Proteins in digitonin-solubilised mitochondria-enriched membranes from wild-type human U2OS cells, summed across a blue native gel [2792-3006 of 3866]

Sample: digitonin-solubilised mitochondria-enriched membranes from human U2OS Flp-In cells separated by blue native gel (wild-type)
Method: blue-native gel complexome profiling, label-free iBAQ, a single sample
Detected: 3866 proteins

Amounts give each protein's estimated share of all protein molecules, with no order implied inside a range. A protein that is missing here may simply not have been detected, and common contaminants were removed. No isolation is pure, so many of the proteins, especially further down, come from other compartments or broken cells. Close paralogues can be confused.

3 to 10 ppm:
Gene name	Name
ACTR1B	Beta-centractin
ADD1	Alpha-adducin
AGL	Glycogen debranching enzyme
AHCYL1/AHCYL2	S-adenosylhomocysteine hydrolase-like protein 1
ALOX5	Polyunsaturated fatty acid 5-lipoxygenase
ANLN	Anillin
AP1S2	AP-1 complex subunit sigma-2
ARFIP2	Arfaptin-2
ARHGAP5	Rho GTPase-activating protein 5
ARMCX1	Armadillo repeat-containing X-linked protein 1
ATG9A	Autophagy-related protein 9A
ATL1	Atlastin-1
ATP11C	Phospholipid-transporting ATPase IG
ATP6V0A2	V-type proton ATPase 116 kDa subunit a 2
AVL9	Late secretory pathway protein AVL9 homolog
AZGP1	Zinc-alpha-2-glycoprotein
BAG6	Large proline-rich protein BAG6
BLOC1S1	Biogenesis of lysosome-related organelles complex 1 subunit 1
BTN2A1	Butyrophilin subfamily 2 member A1
C1orf122	Uncharacterized protein C1orf122
CAPG	Macrophage-capping protein
CASK	Peripheral plasma membrane protein CASK
CCDC88A	Girdin
CENPF	Centromere protein F
CEP41	Centrosomal protein of 41 kDa
CFDP1	Craniofacial development protein 1
CIT	Citron Rho-interacting kinase
CMSS1	Protein CMSS1
COL12A1	Collagen alpha-1(XII) chain
CRNKL1	Crooked neck-like protein 1
CSRP3	Cysteine and glycine-rich protein 3
CYBRD1	Plasma membrane ascorbate-dependent reductase CYBRD1
CYP20A1	Cytochrome P450 20A1
DCAF7	DDB1- and CUL4-associated factor 7
DCTN4	Dynactin subunit 4
DCUN1D1	DCN1-like protein 1
DEK	Protein DEK
DHFR	Dihydrofolate reductase
DIP2A/DIP2C	Disco-interacting protein 2 homolog A
DLG1	Disks large homolog 1
DMAC2	Distal membrane-arm assembly complex protein 2
DNMT1	DNA (cytosine-5)-methyltransferase 1
DPCD	Protein DPCD
EHBP1L1	EH domain-binding protein 1-like protein 1
EIF2A	Eukaryotic translation initiation factor 2A
EIF2B3	Translation initiation factor eIF2B subunit gamma
ELOVL7	Very long chain fatty acid elongase 7
ENDOD1	Endonuclease domain-containing 1 protein
ENPP4	Bis(5'-adenosyl)-triphosphatase ENPP4
EPS15L1	Epidermal growth factor receptor substrate 15-like 1
EPS8L2	Epidermal growth factor receptor kinase substrate 8-like protein 2
ESYT2	Extended synaptotagmin-2
EXOC1	Exocyst complex component 1
EXOC5	Exocyst complex component 5
EXOSC3	Exosome complex component RRP40
EXOSC5	Exosome complex component RRP46
F3	Tissue factor
FADD	FAS-associated death domain protein
FAM114A1	Protein NOXP20
FAM177A1	Protein FAM177A1
FASTKD1	FAST kinase domain-containing protein 1, mitochondrial
FMNL1	Formin-like protein 1
FNDC3A	Fibronectin type-III domain-containing protein 3A
GAR1	H/ACA ribonucleoprotein complex subunit 1
GATD1	Glutamine amidotransferase-like class 1 domain-containing protein 1
GCC2	GRIP and coiled-coil domain-containing protein 2
GDPD1	Lysophospholipase D GDPD1
GLTP	Glycolipid transfer protein
GLYR1	Cytokine-like nuclear factor N-PAC
GOLGA4	Golgin subfamily A member 4
GPATCH4	G patch domain-containing protein 4
GPC6	Glypican-6
GPN1	GPN-loop GTPase 1
GPR180	Integral membrane protein GPR180
GSDME	Gasdermin-E
GSK3B	Glycogen synthase kinase-3 beta
HIP1R	Huntingtin-interacting protein 1-related protein
HNRNPUL1	Heterogeneous nuclear ribonucleoprotein U-like protein 1
HSPA2	Heat shock-related 70 kDa protein 2
HSPE1-MOB4	10 kDa heat shock protein, mitochondrial
IFI16	Gamma-interferon-inducible protein 16
IFT20	Intraflagellar transport protein 20 homolog
IGF2BP2	Insulin-like growth factor 2 mRNA-binding protein 2
IGFBP7	Insulin-like growth factor-binding protein 7
IGSF3	Immunoglobulin superfamily member 3
KDM1A	Lysine-specific histone demethylase 1A
KIAA0319L	Dyslexia-associated protein KIAA0319-like protein
LIMS1	LIM and senescent cell antigen-like-containing domain protein 1
LOXL2	Lysyl oxidase homolog 2
LRRC40	Leucine-rich repeat-containing protein 40
LRRFIP1	Leucine-rich repeat flightless-interacting protein 1
LRWD1	Leucine-rich repeat and WD repeat-containing protein 1
MAP1B	Microtubule-associated protein 1B
MAP2K2	Dual specificity mitogen-activated protein kinase kinase 2
MCOLN1	Mucolipin-1
MEMO1	Protein MEMO1
MLH1	DNA mismatch repair protein Mlh1
MRS2	Magnesium transporter MRS2 homolog, mitochondrial
MTFMT	Methionyl-tRNA formyltransferase, mitochondrial
MTIF3	Translation initiation factor IF-3, mitochondrial
NAA10	N-alpha-acetyltransferase 10
NAA25	N-alpha-acetyltransferase 25, NatB auxiliary subunit
NCKAP1	Nck-associated protein 1
NDC1	Nucleoporin NDC1
NELFCD	Negative elongation factor C/D
NF2	Merlin
NOP16	Nucleolar protein 16
NOSIP	Nitric oxide synthase-interacting protein
NUDT8	Mitochondrial coenzyme A diphosphatase NUDT8
NUP133	Nuclear pore complex protein Nup133
NUP214	Nuclear pore complex protein Nup214
NUP88	Nuclear pore complex protein Nup88
NUP98	Nuclear pore complex protein Nup98-Nup96
OCC1	Overexpressed in colon carcinoma 1 protein
OGFR	Opioid growth factor receptor
OS9	Protein OS-9
OSBP	Oxysterol-binding protein 1
OXLD1	Oxidoreductase-like domain-containing protein 1
PALM2AKAP2	PALM2-AKAP2 fusion protein
PALS2	Protein PALS2
PDK2	[Pyruvate dehydrogenase (acetyl-transferring)] kinase isozyme 2, mitochondrial
PDP2	[Pyruvate dehydrogenase [acetyl-transferring]]-phosphatase 2, mitochondrial
PDS5B	Sister chromatid cohesion protein PDS5 homolog B
PDXP	Chronophin
PEX13	Peroxisomal membrane protein PEX13
PFDN4	Prefoldin subunit 4
PHF5A	PHD finger-like domain-containing protein 5A
PIPSL	Putative PIP5K1A and PSMD4-like protein
PLEKHO2	Pleckstrin homology domain-containing family O member 2
PLPP2	Phospholipid phosphatase 2
POLD2	DNA polymerase delta subunit 2
POLG	DNA polymerase subunit gamma-1
POLR3D	DNA-directed RNA polymerase III subunit RPC4
POLRMT	DNA-directed RNA polymerase, mitochondrial
POMGNT2	Protein O-linked-mannose beta-1,4-N-acetylglucosaminyltransferase 2
POP1	Ribonucleases P/MRP protein subunit POP1
PPP1R12A	Protein phosphatase 1 regulatory subunit 12A
PPP2R5D	Serine/threonine-protein phosphatase 2A 56 kDa regulatory subunit delta isoform
PPP4R3A	Serine/threonine-protein phosphatase 4 regulatory subunit 3A
PREP	Prolyl endopeptidase
PREPL	Prolyl endopeptidase-like
PRKAR2B	cAMP-dependent protein kinase type II-beta regulatory subunit
PRPF31	U4/U6 small nuclear ribonucleoprotein Prp31
PSPC1	Paraspeckle component 1
PTBP2	Polypyrimidine tract-binding protein 2
QNG1	Queuosine 5'-phosphate N-glycosylase/hydrolase
RAB24	Ras-related protein Rab-24
RAB2B	Ras-related protein Rab-2B
RAB39B	Ras-related protein Rab-39B
RAB3GAP1	Rab3 GTPase-activating protein catalytic subunit
RAP1GDS1	Rap1 GTPase-GDP dissociation stimulator 1
RAVER1	Ribonucleoprotein PTB-binding 1
RBFOX2	RNA binding protein fox-1 homolog 2
RBM17	Splicing factor 45
RELL1	RELT-like protein 1
RFC2	Replication factor C subunit 2
RFTN1	Raftlin
RHBDF2	Inactive rhomboid protein 2
RINT1	RAD50-interacting protein 1
RTN4RL2	Reticulon-4 receptor-like 2
SAAL1	Protein SAAL1
SART1	U4/U6.U5 tri-snRNP-associated protein 1
SCRN2	Secernin-2
SDC4	Syndecan-4
SEC24B	Protein transport protein Sec24B
SFT2D3	Vesicle transport protein SFT2C
SLC19A1	Reduced folate transporter
SLC25A25	Mitochondrial adenyl nucleotide antiporter SLC25A25
SLC27A4	Long-chain fatty acid transport protein 4
SLC37A3	Sugar phosphate exchanger 3
SLC37A4	Glucose-6-phosphate exchanger SLC37A4
SMU1	WD40 repeat-containing protein SMU1
SNW1	SNW domain-containing protein 1
SNX17	Sorting nexin-17
SNX8	Sorting nexin-8
SORT1	Sortilin
SPTBN4	Spectrin beta chain, non-erythrocytic 4
SQLE	Squalene monooxygenase
SRA1	Steroid receptor RNA activator 1
SRP54	Signal recognition particle subunit SRP54
SSC4D	Scavenger receptor cysteine-rich domain-containing group B protein
STK26	Serine/threonine-protein kinase 26
TAF8	Transcription initiation factor TFIID subunit 8
TBCE	Tubulin-specific chaperone E
TDRKH	Tudor and KH domain-containing protein
THUMPD1	THUMP domain-containing protein 1
TIAL1	Nucleolysin TIAR
TK1	Thymidine kinase, cytosolic
TMEM120A	Transmembrane protein 120A
TMEM168	Transmembrane protein 168
TOP2A	DNA topoisomerase 2-alpha
TP53I3	Quinone oxidoreductase PIG3
TP53RK	EKC/KEOPS complex subunit TP53RK
TRMT1	tRNA (guanine(26)-N(2))-dimethyltransferase
TSG101	Tumor susceptibility gene 101 protein
UBIAD1	UbiA prenyltransferase domain-containing protein 1
UBR4	E3 ubiquitin-protein ligase UBR4
UBXN6	UBX domain-containing protein 6
UNC119B	Protein unc-119 homolog B
UNC93B1	Protein unc-93 homolog B1
UPF1	Regulator of nonsense transcripts 1
USP9X	Ubiquitin carboxyl-terminal hydrolase 9X
VANGL1	Vang-like protein 1
VPS13A	Intermembrane lipid transfer protein VPS13A
VPS18	Vacuolar protein sorting-associated protein 18 homolog
VPS25	Vacuolar protein-sorting-associated protein 25
WASF2	Actin-binding protein WASF2
WDFY1	WD repeat and FYVE domain-containing protein 1
WDR11	WD repeat-containing protein 11
WLS	Protein wntless homolog
XPOT	Exportin-T
ZDHHC5	Palmitoyltransferase ZDHHC5
ZFR	Zinc finger RNA-binding protein
ZRANB2	Zinc finger Ran-binding domain-containing protein 2
ZWILCH	Protein zwilch homolog